## Mus musculus Lgsn, Lengsin

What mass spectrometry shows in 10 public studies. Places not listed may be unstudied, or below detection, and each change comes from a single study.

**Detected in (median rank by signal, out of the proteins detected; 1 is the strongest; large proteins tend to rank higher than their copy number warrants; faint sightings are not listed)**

- lens fiber cells: rank 31 of 2300 (1 study)
- lens: rank 800 of 3100 (2 studies, 740 to 850)
- cardiomyocytes: rank 560 of 1300 (1 study)
- femur: rank 2700 of 6200 (1 study)
- forearm bone: rank 2900 of 6400 (1 study)
- microglia: rank 3700 of 7700 (2 studies, 3500 to 3800)

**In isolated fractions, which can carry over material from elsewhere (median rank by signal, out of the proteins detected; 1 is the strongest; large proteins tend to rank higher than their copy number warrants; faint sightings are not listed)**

- lens, membranes: rank 32 of 330 (1 study)
- lens, cytoskeleton: rank 50 of 200 (1 study)

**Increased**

- postnatal day 1 vs embryonic day 15.5, wild type [whole lenses of postnatal day 1 C57BL/6J mice vs whole lenses of embryonic day 15.5 C57BL/6J mice]: 1.8x (n=3)
- postnatal day 30 vs postnatal day 1, wild type [whole lenses of postnatal day 30 C57BL/6J mice vs whole lenses of postnatal day 1 C57BL/6J mice]: 15x (n=3)

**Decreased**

- HPRT1 DsiRNA lipid nanoparticles vs no lipid nanoparticles, wild type [liver of mice]: 1.8x (n=3)
- high-fat diet vs control diet [visceral white adipose tissue of adult male C57BL/6 mice]: 1.8x (n=6)
- high-fat diet in low responders vs control diet [visceral white adipose tissue of adult male C57BL/6 mice]: 1.5x (n=6)